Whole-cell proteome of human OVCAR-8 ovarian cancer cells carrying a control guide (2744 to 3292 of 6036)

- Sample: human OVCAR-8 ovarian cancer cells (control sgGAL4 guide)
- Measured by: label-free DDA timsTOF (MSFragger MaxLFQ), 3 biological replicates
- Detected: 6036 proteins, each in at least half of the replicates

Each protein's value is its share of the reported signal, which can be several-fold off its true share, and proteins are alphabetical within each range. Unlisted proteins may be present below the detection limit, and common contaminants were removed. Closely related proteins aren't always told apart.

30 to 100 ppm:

| gene name | protein |
| --- | --- |
| AAGAB | Alpha- and gamma-adaptin-binding protein p34 |
| AAK1 | AP2-associated protein kinase 1 |
| AAMDC | Mth938 domain-containing protein |
| AAMP | Angio-associated migratory cell protein |
| ABCF3 | ATP-binding cassette sub-family F member 3 |
| ABI1 | Abl interactor 1 |
| ABL1 | Tyrosine-protein kinase ABL1 |
| ACSF3 | Malonate--CoA ligase ACSF3, mitochondrial |
| ACTR10 | Actin-related protein 10 |
| ACY1 | Aminoacylase-1 |
| ADD2 | Beta-adducin |
| ADD3 | Gamma-adducin |
| ADGRE5 | Adhesion G protein-coupled receptor E5 |
| AKAP8L | A-kinase anchor protein 8-like |
| AKT3 | RAC-gamma serine/threonine-protein kinase |
| ALDH4A1 | Delta-1-pyrroline-5-carboxylate dehydrogenase, mitochondrial |
| ALG2 | Alpha-1,3/1,6-mannosyltransferase ALG2 |
| ALG5 | Dolichyl-phosphate beta-glucosyltransferase |
| AMOTL2 | Angiomotin-like protein 2 |
| AMPD2 | AMP deaminase 2 |
| ANKRD27 | Ankyrin repeat domain-containing protein 27 |
| ANKS1A | Ankyrin repeat and SAM domain-containing protein 1A |
| ANLN | Anillin |
| AP2S1 | AP-2 complex subunit sigma |
| APOBEC3C | DNA dC->dU-editing enzyme APOBEC-3C |
| APOOL | MICOS complex subunit MIC27 |
| ARFIP2 | Arfaptin-2 |
| ARID1A | AT-rich interactive domain-containing protein 1A |
| ARL1 | ADP-ribosylation factor-like protein 1 |
| ARL2 | ADP-ribosylation factor-like protein 2 |
| ARMC8 | Armadillo repeat-containing protein 8 |
| ARMT1 | Damage-control phosphatase ARMT1 |
| ARPIN | Arpin |
| ARPP19 | cAMP-regulated phosphoprotein 19 |
| ARRB2 | Beta-arrestin-2 |
| ARSA | Arylsulfatase A |
| ASAH1 | Acid ceramidase |
| ATG4B | Cysteine protease ATG4B |
| ATM | Serine-protein kinase ATM |
| ATP5F1E | ATP synthase F(1) complex subunit epsilon, mitochondrial |
| ATP6V1D | V-type proton ATPase subunit D |
| ATP6V1H | V-type proton ATPase subunit H |
| BACC1 | BPTF-associated chromatin complex component 1 |
| BAG3 | BAG family molecular chaperone regulator 3 |
| BAG4 | BAG family molecular chaperone regulator 4 |
| BAZ1A | Bromodomain adjacent to zinc finger domain protein 1A |
| BAZ2A | Bromodomain adjacent to zinc finger domain protein 2A |
| BCAR3 | Breast cancer anti-estrogen resistance protein 3 |
| BCAS3 | BCAS3 microtubule associated cell migration factor |
| BCKDK | Branched-chain alpha-ketoacid dehydrogenase kinase |
| BCS1L | Mitochondrial chaperone BCS1 |
| BIRC2 | Baculoviral IAP repeat-containing protein 2 |
| BOP1 | Ribosome biogenesis protein BOP1 |
| BRK1 | Protein BRICK1 |
| BROX | BRO1 domain-containing protein BROX |
| BTN2A1 | Butyrophilin subfamily 2 member A1 |
| BYSL | Bystin |
| CALCOCO2 | Calcium-binding and coiled-coil domain-containing protein 2 |
| CAMK1 | Calcium/calmodulin-dependent protein kinase type 1 |
| CAMSAP2 | Calmodulin-regulated spectrin-associated protein 2 |
| CAND2 | Cullin-associated NEDD8-dissociated protein 2 |
| CANT1 | Soluble calcium-activated nucleotidase 1 |
| CARS2 | Probable cysteine--tRNA ligase, mitochondrial |
| CAT | Catalase |
| CAV2 | Caveolin-2 |
| CC2D1A | Coiled-coil and C2 domain-containing protein 1A |
| CCDC25 | Coiled-coil domain-containing protein 25 |
| CCDC50 | Coiled-coil domain-containing protein 50 |
| CCDC51 | Mitochondrial potassium channel |
| CD2BP2 | CD2 antigen cytoplasmic tail-binding protein 2 |
| CD70 | CD70 antigen |
| CDC16 | Cell division cycle protein 16 homolog |
| CDC34 | Ubiquitin-conjugating enzyme E2 R1 |
| CDK5RAP2 | CDK5 regulatory subunit-associated protein 2 |
| CDK5RAP3 | CDK5 regulatory subunit-associated protein 3 |
| CEBPB | CCAAT/enhancer-binding protein beta |
| CEBPZ | CCAAT/enhancer-binding protein zeta |
| CEP192 | Centrosomal protein of 192 kDa |
| CEP41 | Centrosomal protein of 41 kDa |
| CEP85 | Centrosomal protein of 85 kDa |
| CHID1 | Chitinase domain-containing protein 1 |
| CHMP2B | Charged multivesicular body protein 2b |
| CHMP4A | Charged multivesicular body protein 4a |
| CHTOP | Chromatin target of PRMT1 protein |
| CIAO2B | Cytosolic iron-sulfur assembly component 2B |
| CIP2A | Protein CIP2A |
| CISD1 | CDGSH iron-sulfur domain-containing protein 1 |
| CKS2 | Cyclin-dependent kinases regulatory subunit 2 |
| CLCC1 | Chloride channel CLIC-like protein 1 |
| CLIC2 | Chloride intracellular channel protein 2 |
| CMC1 | COX assembly mitochondrial protein homolog |
| CNOT6 | CCR4-NOT transcription complex subunit 6 |
| CNTNAP1 | Contactin-associated protein 1 |
| COG5 | Conserved oligomeric Golgi complex subunit 5 |
| COMMD10 | COMM domain-containing protein 10 |
| COMMD9 | COMM domain-containing protein 9 |
| COPS7A | COP9 signalosome complex subunit 7a |
| COX7A2L | Cytochrome c oxidase subunit 7A2-like, mitochondrial |
| CPNE2 | Copine-2 |
| CPSF3 | Cleavage and polyadenylation specificity factor subunit 3 |
| CREB1 | Cyclic AMP-responsive element-binding protein 1 |
| CRELD1 | Protein disulfide isomerase CRELD1 |
| CRTAP | Cartilage-associated protein |
| CSRP2 | Cysteine and glycine-rich protein 2 |
| CSTF3 | Cleavage stimulation factor subunit 3 |
| CT45A10 | Cancer/testis antigen family 45 member A10 |
| CTCF | Transcriptional repressor CTCF |
| CWF19L1 | CWF19-like protein 1 |
| CYP51A1 | Lanosterol 14-alpha demethylase |
| DAXX | Death domain-associated protein 6 |
| DCAF13 | DDB1- and CUL4-associated factor 13 |
| DDA1 | DET1- and DDB1-associated protein 1 |
| DDHD2 | Triacylglycerol hydrolase DDHD2 |
| DDRGK1 | DDRGK domain-containing protein 1 |
| DDX41 | Probable ATP-dependent RNA helicase DDX41 |
| DDX47 | Probable ATP-dependent RNA helicase DDX47 |
| DDX49 | Probable ATP-dependent RNA helicase DDX49 |
| DHX38 | Pre-mRNA-splicing factor ATP-dependent RNA helicase PRP16 |
| DIMT1 | Dimethyladenosine transferase |
| DLG1 | Disks large homolog 1 |
| DMD | Dystrophin |
| DNAJC11 | DnaJ homolog subfamily C member 11 |
| DNAJC13 | DnaJ homolog subfamily C member 13 |
| DNAJC2 | DnaJ homolog subfamily C member 2 |
| DNAJC21 | DnaJ homolog subfamily C member 21 |
| DNAJC3 | DnaJ homolog subfamily C member 3 |
| DNPEP | Aspartyl aminopeptidase |
| DPH5 | Diphthine methyl ester synthase |
| DPM3 | Dolichol-phosphate mannosyltransferase subunit 3 |
| DPP7 | Dipeptidyl peptidase 2 |
| EDC3 | Enhancer of mRNA-decapping protein 3 |
| EFNB1 | Ephrin-B1 |
| EGLN1 | Egl nine homolog 1 |
| EMC4 | ER membrane protein complex subunit 4 |
| EMC7 | Endoplasmic reticulum membrane protein complex subunit 7 |
| EPDR1 | Mammalian ependymin-related protein 1 |
| EPS8L2 | Epidermal growth factor receptor kinase substrate 8-like protein 2 |
| ERC1 | ELKS/Rab6-interacting/CAST family member 1 |
| ERCC2 | General transcription and DNA repair factor IIH helicase subunit XPD |
| ESYT2 | Extended synaptotagmin-2 |
| EXOC7 | Exocyst complex component 7 |
| EXOC8 | Exocyst complex component 8 |
| EXOSC1 | Exosome complex component CSL4 |
| EXOSC5 | Exosome complex component RRP46 |
| FADS1 | Acyl-CoA (8-3)-desaturase |
| FAM241B | Protein FAM241B |
| FARS2 | Phenylalanine--tRNA ligase, mitochondrial |
| FLYWCH2 | FLYWCH family member 2 |
| FN1 | Fibronectin |
| FNBP1L | Formin-binding protein 1-like |
| FNBP4 | Formin-binding protein 4 |
| FOSL2 | Fos-related antigen 2 |
| FOXRED1 | FAD-dependent oxidoreductase domain-containing protein 1 |
| FRYL | Protein furry homolog-like |
| FTSJ1 | tRNA (cytidine(32)/guanosine(34)-2'-O)-methyltransferase |
| GALNT7 | N-acetylgalactosaminyltransferase 7 |
| GBA1 | Lysosomal acid glucosylceramidase |
| GCA | Grancalcin |
| GEMIN2 | Gem-associated protein 2 |
| GGA2 | ADP-ribosylation factor-binding protein GGA2 |
| GGACT | Gamma-glutamylaminecyclotransferase |
| GHITM | Growth hormone-inducible transmembrane protein |
| GINS4 | DNA replication complex GINS protein SLD5 |
| GIT2 | ARF GTPase-activating protein GIT2 |
| GLE1 | mRNA export factor GLE1 |
| GLTP | Glycolipid transfer protein |
| GMPPA | Mannose-1-phosphate guanylyltransferase regulatory subunit alpha |
| GNA11 | Guanine nucleotide-binding protein subunit alpha-11 |
| GNA13 | Guanine nucleotide-binding protein subunit alpha-13 |
| GOLPH3 | Golgi phosphoprotein 3 |
| GOLPH3L | Golgi phosphoprotein 3-like |
| GON7 | EKC/KEOPS complex subunit GON7 |
| GSTCD | Glutathione S-transferase C-terminal domain-containing protein |
| GTF3C4 | General transcription factor 3C polypeptide 4 |
| HDAC1 | Histone deacetylase 1 |
| HDGFL3 | Hepatoma-derived growth factor-related protein 3 |
| HEBP2 | Heme-binding protein 2 |
| HGH1 | Protein HGH1 homolog |
| HIRIP3 | HIRA-interacting protein 3 |
| HK2 | Hexokinase-2 |
| HMCES | Abasic site processing protein HMCES |
| HMGA2 | High mobility group protein HMGI-C |
| HMGN4 | High mobility group nucleosome-binding domain-containing protein 4 |
| HMGN5 | High mobility group nucleosome-binding domain-containing protein 5 |
| HNRNPLL | Heterogeneous nuclear ribonucleoprotein L-like |
| HPCAL1 | Hippocalcin-like protein 1 |
| HSBP1 | Heat shock factor-binding protein 1 |
| HSF1 | Heat shock factor protein 1 |
| HSP90AA4P | Putative heat shock protein HSP 90-alpha A4 |
| HTATSF1 | 17S U2 SnRNP complex component HTATSF1 |
| HTT | Huntingtin |
| IFI16 | Gamma-interferon-inducible protein 16 |
| IGBP1 | Immunoglobulin-binding protein 1 |
| IGF2R | Cation-independent mannose-6-phosphate receptor |
| IKBKG | NF-kappa-B essential modulator |
| IMP4 | U3 small nucleolar ribonucleoprotein protein IMP4 |
| INF2 | Inverted formin-2 |
| INPP4A | Inositol polyphosphate-4-phosphatase type I A |
| INSR | Insulin receptor |
| INTS13 | Integrator complex subunit 13 |
| INTS7 | Integrator complex subunit 7 |
| ISCU | Iron-sulfur cluster assembly enzyme ISCU |
| ISY1 | Pre-mRNA-splicing factor ISY1 homolog |
| ITGA5 | Integrin alpha-5 |
| ITPR3 | Inositol 1,4,5-trisphosphate-gated calcium channel ITPR3 |
| IWS1 | Protein IWS1 homolog |
| JMJD6 | Bifunctional arginine demethylase and lysyl-hydroxylase JMJD6 |
| KDM1A | Lysine-specific histone demethylase 1A |
| KGD4 | Alpha-ketoglutarate dehydrogenase component 4 |
| KIF15 | Kinesin-like protein KIF15 |
| KIF2A | Kinesin-like protein KIF2A |
| KLC2 | Kinesin light chain 2 |
| L1CAM | Neural cell adhesion molecule L1 |
| LAMTOR2 | Ragulator complex protein LAMTOR2 |
| LAMTOR5 | Ragulator complex protein LAMTOR5 |
| LARP4 | La-related protein 4 |
| LEMD3 | Inner nuclear membrane protein Man1 |
| LEO1 | RNA polymerase-associated protein LEO1 |
| LGALSL | Galectin-related protein |
| LLPH | Protein LLP homolog |
| LMBRD1 | Lysosomal cobalamin transport escort protein LMBD1 |
| LRPAP1 | Alpha-2-macroglobulin receptor-associated protein |
| LRRC8A | Volume-regulated anion channel subunit LRRC8A |
| LRSAM1 | E3 ubiquitin-protein ligase LRSAM1 |
| LYRM7 | Complex III assembly factor LYRM7 |
| LZIC | Protein LZIC |
| LZTFL1 | Leucine zipper transcription factor-like protein 1 |
| MAK16 | Protein MAK16 homolog |
| MAN1A2 | Mannosyl-oligosaccharide 1,2-alpha-mannosidase IB |
| MAP1S | Microtubule-associated protein 1S |
| MAP2K2 | Dual specificity mitogen-activated protein kinase kinase 2 |
| MAP7D1 | MAP7 domain-containing protein 1 |
| MAPK3 | Mitogen-activated protein kinase 3 |
| MARCHF5 | E3 ubiquitin-protein ligase MARCHF5 |
| MARK2 | Serine/threonine-protein kinase MARK2 |
| MAVS | Mitochondrial antiviral-signaling protein |
| MBD2 | Methyl-CpG-binding domain protein 2 |
| MBNL2 | Muscleblind-like protein 2 |
| MCAM | Cell surface glycoprotein MUC18 |
| MED17 | Mediator of RNA polymerase II transcription subunit 17 |
| MED30 | Mediator of RNA polymerase II transcription subunit 30 |
| METAP2 | Methionine aminopeptidase 2 |
| METTL3 | N(6)-adenosine-methyltransferase catalytic subunit METTL3 |
| MGMT | Methylated-DNA--protein-cysteine methyltransferase |
| MICU2 | Calcium uptake protein 2, mitochondrial |
| MISP | Mitotic interactor and substrate of PLK1 |
| MKLN1 | Muskelin |
| MKRN2 | E3 ubiquitin-protein ligase makorin-2 |
| MOB4 | MOB-like protein phocein |
| MOV10 | Helicase MOV-10 |
| MPHOSPH6 | M-phase phosphoprotein 6 |
| MRGBP | MRG/MORF4L-binding protein |
| MRM3 | rRNA methyltransferase 3, mitochondrial |
| MRPL11 | Large ribosomal subunit protein uL11m |
| MRPL15 | Large ribosomal subunit protein uL15m |
| MRPL16 | Large ribosomal subunit protein uL16m |
| MRPL23 | Large ribosomal subunit protein uL23m |
| MRPL28 | Large ribosomal subunit protein bL28m |
| MRPL3 | Large ribosomal subunit protein uL3m |
| MRPL38 | Large ribosomal subunit protein mL38 |
| MRPL4 | Large ribosomal subunit protein uL4m |
| MRPL41 | Large ribosomal subunit protein mL41 |
| MRPL43 | Large ribosomal subunit protein mL43 |
| MRPL45 | Large ribosomal subunit protein mL45 |
| MRPL49 | Large ribosomal subunit protein mL49 |
| MRPL58 | Large ribosomal subunit protein mL62 |
| MRPL9 | Large ribosomal subunit protein bL9m |
| MRPS10 | Small ribosomal subunit protein uS10m |
| MRPS16 | Small ribosomal subunit protein bS16m |
| MRPS18B | Small ribosomal subunit protein mS40 |
| MRPS23 | Small ribosomal subunit protein mS23 |
| MRPS30 | Large ribosomal subunit protein mL65 |
| MRPS35 | Small ribosomal subunit protein mS35 |
| MRPS5 | Small ribosomal subunit protein uS5m |
| MSMO1 | Methylsterol monooxygenase 1 |
| MT-CO1 | Cytochrome c oxidase subunit 1 |
| MTCH2 | Mitochondrial carrier homolog 2 |
| MTHFD1L | Monofunctional C1-tetrahydrofolate synthase, mitochondrial |
| MTIF2 | Translation initiation factor IF-2, mitochondrial |
| MVB12A | Multivesicular body subunit 12A |
| NCAPD3 | Condensin-2 complex subunit D3 |
| NCBP2 | Nuclear cap-binding protein subunit 2 |
| NCK1 | SH2/SH3 adapter protein NCK1 |
| NDUFA10 | NADH dehydrogenase [ubiquinone] 1 alpha subcomplex subunit 10, mitochondrial |
| NDUFA12 | NADH dehydrogenase [ubiquinone] 1 alpha subcomplex subunit 12 |
| NDUFB4 | NADH dehydrogenase [ubiquinone] 1 beta subcomplex subunit 4 |
| NDUFS4 | NADH dehydrogenase [ubiquinone] iron-sulfur protein 4, mitochondrial |
| NDUFS5 | NADH dehydrogenase [ubiquinone] iron-sulfur protein 5 |
| NDUFS7 | NADH dehydrogenase [ubiquinone] iron-sulfur protein 7, mitochondrial |
| NECAP2 | Adaptin ear-binding coat-associated protein 2 |
| NELFB | Negative elongation factor B |
| NFATC2IP | NFATC2-interacting protein |
| NFIB | Nuclear factor 1 B-type |
| NFYC | Nuclear transcription factor Y subunit gamma |
| NHERF2 | Na(+)/H(+) exchange regulatory cofactor NHE-RF2 |
| NIBAN1 | Protein Niban 1 |
| NIF3L1 | NIF3-like protein 1 |
| NIP7 | 60S ribosome subunit biogenesis protein NIP7 homolog |
| NIPBL | Nipped-B-like protein |
| NISCH | Nischarin |
| NIT1 | Deaminated glutathione amidase |
| NMD3 | 60S ribosomal export protein NMD3 |
| NOL10 | Nucleolar protein 10 |
| NOL7 | U3 small nucleolar RNA-associated protein NOL7 |
| NOM1 | Nucleolar MIF4G domain-containing protein 1 |
| NPTN | Neuroplastin |
| NSD2 | Histone-lysine N-methyltransferase NSD2 |
| NSD3 | Histone-lysine N-methyltransferase NSD3 |
| NSMCE3 | Non-structural maintenance of chromosomes element 3 homolog |
| NT5C | 5'(3')-deoxyribonucleotidase, cytosolic type |
| NT5DC3 | 5'-nucleotidase domain-containing protein 3 |
| NUCB1 | Nucleobindin-1 |
| NUDT1 | Oxidized purine nucleoside triphosphate hydrolase |
| NUDT19 | Acyl-coenzyme A diphosphatase NUDT19 |
| NUDT3 | Diphosphoinositol polyphosphate phosphohydrolase 1 |
| NUFIP2 | FMR1-interacting protein NUFIP2 |
| NUP42 | Nucleoporin NUP42 |
| NUP85 | Nuclear pore complex protein Nup85 |
| OGFOD1 | Prolyl 3-hydroxylase OGFOD1 |
| OSCP1 | Protein OSCP1 |
| OTUD6B | Deubiquitinase OTUD6B |
| OXA1L | Mitochondrial inner membrane protein OXA1L |
| P3H1 | Prolyl 3-hydroxylase 1 |
| P4HA2 | Prolyl 4-hydroxylase subunit alpha-2 |
| PACS1 | Phosphofurin acidic cluster sorting protein 1 |
| PACSIN3 | Protein kinase C and casein kinase substrate in neurons protein 3 |
| PAIP2 | Polyadenylate-binding protein-interacting protein 2 |
| PAK1 | Serine/threonine-protein kinase PAK 1 |
| PAPOLA | Poly(A) polymerase alpha |
| PAXX | Protein PAXX |
| PBRM1 | Protein polybromo-1 |
| PCNP | PEST proteolytic signal-containing nuclear protein |
| PDE12 | 2',5'-phosphodiesterase 12 |
| PDIA5 | Protein disulfide-isomerase A5 |
| PDPR | Pyruvate dehydrogenase phosphatase regulatory subunit, mitochondrial |
| PEG10 | Retrotransposon-derived protein PEG10 |
| PEX14 | Peroxisomal membrane protein PEX14 |
| PGGT1B | Geranylgeranyl transferase type-1 subunit beta |
| PGK2 | Phosphoglycerate kinase 2 |
| PHF14 | PHD finger protein 14 |
| PHKA1 | Phosphorylase b kinase regulatory subunit alpha, skeletal muscle isoform |
| PIGT | GPI-anchor transamidase component PIGT |
| PISD | Phosphatidylserine decarboxylase proenzyme, mitochondrial |
| PITHD1 | PITH domain-containing protein 1 |
| PKP3 | Plakophilin-3 |
| PLS1 | Plastin-1 |
| PMM2 | Phosphomannomutase 2 |
| PNKP | Bifunctional polynucleotide phosphatase/kinase |
| PNO1 | RNA-binding protein PNO1 |
| PNPLA6 | Patatin-like phospholipase domain-containing protein 6 |
| POFUT2 | GDP-fucose protein O-fucosyltransferase 2 |
| POGZ | Pogo transposable element with ZNF domain |
| POLR1C | DNA-directed RNA polymerases I and III subunit RPAC1 |
| POLR1E | DNA-directed RNA polymerase I subunit RPA49 |
| POLR2D | DNA-directed RNA polymerase II subunit RPB4 |
| POLR2H | DNA-directed RNA polymerases I, II, and III subunit RPABC3 |
| POLR2J | DNA-directed RNA polymerase II subunit RPB11-a |
| POLR3A | DNA-directed RNA polymerase III subunit RPC1 |
| POM121C | Nuclear envelope pore membrane protein POM 121C |
| POMP | Proteasome maturation protein |
| POR | NADPH--cytochrome P450 reductase |
| PPCS | Phosphopantothenate--cysteine ligase |
| PPIL4 | Peptidyl-prolyl cis-trans isomerase-like 4 |
| PPP1R2 | Protein phosphatase inhibitor 2 |
| PPP1R9B | Neurabin-2 |
| PPP2R5E | Serine/threonine-protein phosphatase 2A 56 kDa regulatory subunit epsilon isoform |
| PPP3R1 | Calcineurin subunit B type 1 |
| PPP4R3A | Serine/threonine-protein phosphatase 4 regulatory subunit 3A |
| PPP6C | Serine/threonine-protein phosphatase 6 catalytic subunit |
| PRIM2 | DNA primase large subunit |
| PRKCI | Protein kinase C iota type |
| PRKRA | Interferon-inducible double-stranded RNA-dependent protein kinase activator A |
| PRMT3 | Protein arginine N-methyltransferase 3 |
| PRORP | Mitochondrial ribonuclease P catalytic subunit |
| PRRC2A | Protein PRRC2A |
| PRRC2B | Protein PRRC2B |
| PRSS21 | Testisin |
| PSMD10 | 26S proteasome non-ATPase regulatory subunit 10 |
| PSME4 | Proteasome activator complex subunit 4 |
| PSMG1 | Proteasome assembly chaperone 1 |
| PSMG2 | Proteasome assembly chaperone 2 |
| PSPH | Phosphoserine phosphatase |
| PTGES2 | Prostaglandin E synthase 2 |
| PTK7 | Inactive tyrosine-protein kinase 7 |
| PURA | Transcriptional activator protein Pur-alpha |
| QDPR | Dihydropteridine reductase |
| QNG1 | Queuosine 5'-phosphate N-glycosylase/hydrolase |
| RAB12 | Ras-related protein Rab-12 |
| RAB23 | Ras-related protein Rab-23 |
| RAB24 | Ras-related protein Rab-24 |
| RAB4A | Ras-related protein Rab-4A |
| RAB6B | Ras-related protein Rab-6B |
| RAB8B | Ras-related protein Rab-8B |
| RABGAP1 | Rab GTPase-activating protein 1 |
| RABGGTA | Geranylgeranyl transferase type-2 subunit alpha |
| RABL6 | Rab-like protein 6 |
| RAF1 | RAF proto-oncogene serine/threonine-protein kinase |
| RANBP10 | Ran-binding protein 10 |
| RARS2 | Probable arginine--tRNA ligase, mitochondrial |
| RASAL2 | Ras GTPase-activating protein nGAP |
| RBM19 | Probable RNA-binding protein 19 |
| RBM42 | RNA-binding protein 42 |
| RBM45 | RNA-binding protein 45 |
| RBMS2 | RNA-binding motif, single-stranded-interacting protein 2 |
| RBMX2 | RNA-binding motif protein, X-linked 2 |
| RBP7 | Retinoid-binding protein 7 |
| RCE1 | CAAX prenyl protease 2 |
| RCL1 | RNA 3'-terminal phosphate cyclase-like protein |
| REPS1 | RalBP1-associated Eps domain-containing protein 1 |
| RETREG3 | Reticulophagy regulator 3 |
| RFC3 | Replication factor C subunit 3 |
| RGS12 | Regulator of G-protein signaling 12 |
| RHPN2 | Rhophilin-2 |
| RPS6KB1 | Ribosomal protein S6 kinase beta-1 |
| RRAS2 | Ras-related protein R-Ras2 |
| RRP1 | Ribosomal RNA processing protein 1 homolog A |
| RRP12 | RRP12-like protein |
| RSL24D1 | Probable ribosome biogenesis protein RLP24 |
| RSRC2 | Arginine/serine-rich coiled-coil protein 2 |
| RUSC2 | AP-4 complex accessory subunit RUSC2 |
| SAMD4A | Protein Smaug homolog 1 |
| SAP30 | Histone deacetylase complex subunit SAP30 |
| SCAI | Protein SCAI |
| SCAMP4 | Secretory carrier-associated membrane protein 4 |
| SCPEP1 | Retinoid-inducible serine carboxypeptidase |
| SCYL1 | N-terminal kinase-like protein |
| SCYL2 | SCY1-like protein 2 |
| SDE2 | Splicing regulator SDE2 |
| SDF2 | Stromal cell-derived factor 2 |
| SDF2L1 | Stromal cell-derived factor 2-like protein 1 |
| SDHAF4 | Succinate dehydrogenase assembly factor 4, mitochondrial |
| SDHC | Succinate dehydrogenase cytochrome b560 subunit, mitochondrial |
| SDHD | Succinate dehydrogenase [ubiquinone] cytochrome b small subunit, mitochondrial |
| SEC16A | Protein transport protein Sec16A |
| SEC24A | Protein transport protein Sec24A |
| SELENOF | Selenoprotein F |
| SEPTIN6 | Septin-6 |
| SERINC1 | Serine incorporator 1 |
| SH3PXD2B | SH3 and PX domain-containing protein 2B |
| SHC1 | SHC-transforming protein 1 |
| SHPK | Sedoheptulokinase |
| SIX4 | Homeobox protein SIX4 |
| SLC25A22 | Mitochondrial glutamate carrier 1 |
| SLC4A1AP | Kanadaptin |
| SMAD5 | Mothers against decapentaplegic homolog 5 |
| SMAP1 | Stromal membrane-associated protein 1 |
| SMARCAD1 | SWI/SNF-related matrix-associated actin-dependent regulator of chromatin subfamily A containing DEAD/H box 1 |
| SMG9 | Nonsense-mediated mRNA decay factor SMG9 |
| SMYD3 | Histone-lysine N-methyltransferase SMYD3 |
| SNF8 | Vacuolar-sorting protein SNF8 |
| SNTB2 | Beta-2-syntrophin |
| SNX12 | Sorting nexin-12 |
| SPC24 | Kinetochore protein Spc24 |
| SPG11 | Spatacsin |
| SRA1 | Steroid receptor RNA activator 1 |
| STAG2 | Cohesin subunit SA-2 |
| STIM1 | Stromal interaction molecule 1 |
| STK3 | Serine/threonine-protein kinase 3 |
| STK4 | Serine/threonine-protein kinase 4 |
| STRN3 | Striatin-3 |
| STX18 | Syntaxin-18 |
| STX3 | Syntaxin-3 |
| STXBP1 | Syntaxin-binding protein 1 |
| SUN2 | SUN domain-containing protein 2 |
| TAB1 | TGF-beta-activated kinase 1 and MAP3K7-binding protein 1 |
| TADA1 | Transcriptional adapter 1 |
| TBC1D5 | TBC1 domain family member 5 |
| TBL1XR1 | F-box-like/WD repeat-containing protein TBL1XR1 |
| TEAD1 | Transcriptional enhancer factor TEF-1 |
| THOC6 | THO complex subunit 6 |
| TIA1 | Cytotoxic granule associated RNA binding protein TIA1 |
| TIMM17B | Mitochondrial import inner membrane translocase subunit Tim17-B |
| TIMM9 | Mitochondrial import inner membrane translocase subunit Tim9 |
| TJP2 | Tight junction protein 2 |
| TLK2 | Serine/threonine-protein kinase tousled-like 2 |
| TMEM106B | Transmembrane protein 106B |
| TMEM109 | Voltage-gated monoatomic cation channel TMEM109 |
| TMEM131 | Transmembrane protein 131 |
| TMEM167A | Protein kish-A |
| TMEM179B | Transmembrane protein 179B |
| TMEM192 | Transmembrane protein 192 |
| TMEM33 | Transmembrane protein 33 |
| TMEM65 | Transmembrane protein 65 |
| TMF1 | TATA element modulatory factor |
| TOMM70 | Mitochondrial import receptor subunit TOM70 |
| TOP3B | DNA topoisomerase 3-beta-1 |
| TOR1AIP1 | Torsin-1A-interacting protein 1 |
| TOX4 | TOX high mobility group box family member 4 |
| TPD52L1 | Tumor protein D53 |
| TPRKB | EKC/KEOPS complex subunit TPRKB |
| TRAF6 | TNF receptor-associated factor 6 |
| TRAM1 | Translocating chain-associated membrane protein 1 |
| TRIM32 | E3 ubiquitin-protein ligase TRIM32 |
| TRIR | Telomerase RNA component interacting RNase |
| TRMT11 | tRNA (guanine(10)-N(2))-methyltransferase TRMT11 |
| TRNT1 | CCA tRNA nucleotidyltransferase 1, mitochondrial |
| TSEN2 | tRNA-splicing endonuclease subunit Sen2 |
| TSSC4 | U5 small nuclear ribonucleoprotein TSSC4 |
| TTC38 | Tetratricopeptide repeat protein 38 |
| TTI2 | TELO2-interacting protein 2 |
| TXLNG | Gamma-taxilin |
| UBE2J1 | Ubiquitin-conjugating enzyme E2 J1 |
| UBE2O | (E3-independent) E2 ubiquitin-conjugating enzyme |
| UBE4A | Ubiquitin conjugation factor E4 A |
| UBE4B | Ubiquitin conjugation factor E4 B |
| UBFD1 | Ubiquitin domain-containing protein UBFD1 |
| UBQLN2 | Ubiquilin-2 |
| UBQLN4 | Ubiquilin-4 |
| UBR1 | E3 ubiquitin-protein ligase UBR1 |
| UBTF | Nucleolar transcription factor 1 |
| UFC1 | Ubiquitin-fold modifier-conjugating enzyme 1 |
| UFD1 | Ubiquitin recognition factor in ER-associated degradation protein 1 |
| UFL1 | E3 UFM1-protein ligase 1 |
| UPF2 | Regulator of nonsense transcripts 2 |
| UQCC1 | Ubiquinol-cytochrome c reductase complex assembly factor 1 |
| URI1 | Unconventional prefoldin RPB5 interactor 1 |
| USP16 | Ubiquitin carboxyl-terminal hydrolase 16 |
| USP4 | Ubiquitin carboxyl-terminal hydrolase 4 |
| USP48 | Ubiquitin carboxyl-terminal hydrolase 48 |
| UTP20 | Small subunit processome component 20 homolog |
| UTP4 | U3 small nucleolar RNA-associated protein 4 homolog |
| VAMP8 | Vesicle-associated membrane protein 8 |
| VKORC1L1 | Vitamin K epoxide reductase complex subunit 1-like protein 1 |
| VMA21 | Vacuolar ATPase assembly integral membrane protein VMA21 |
| WAC | WW domain-containing adapter protein with coiled-coil |
| WAPL | Wings apart-like protein homolog |
| WARS2 | Tryptophan--tRNA ligase, mitochondrial |
| WASHC2C | WASH complex subunit 2C |
| WASHC5 | WASH complex subunit 5 |
| WBP2 | WW domain-binding protein 2 |
| WDFY1 | WD repeat and FYVE domain-containing protein 1 |
| WDR46 | WD repeat-containing protein 46 |
| WDR75 | WD repeat-containing protein 75 |
| WTAP | Pre-mRNA-splicing regulator WTAP |
| XIAP | E3 ubiquitin-protein ligase XIAP |
| XRCC1 | DNA repair protein XRCC1 |
| XRN1 | 5'-3' exoribonuclease 1 |
| YBX2 | Y-box-binding protein 2 |
| YTHDC1 | YTH domain-containing protein 1 |
| ZBTB10 | Zinc finger and BTB domain-containing protein 10 |
| ZC3H14 | Zinc finger CCCH domain-containing protein 14 |
| ZFAND1 | AN1-type zinc finger protein 1 |
| ZFC3H1 | Zinc finger C3H1 domain-containing protein |
| ZFR | Zinc finger RNA-binding protein |
| ZNF185 | Zinc finger protein 185 |
| ZNF384 | Zinc finger protein 384 |
| ZNF618 | Zinc finger protein 618 |
| ZNF638 | Zinc finger protein 638 |
| ZW10 | Centromere/kinetochore protein zw10 homolog |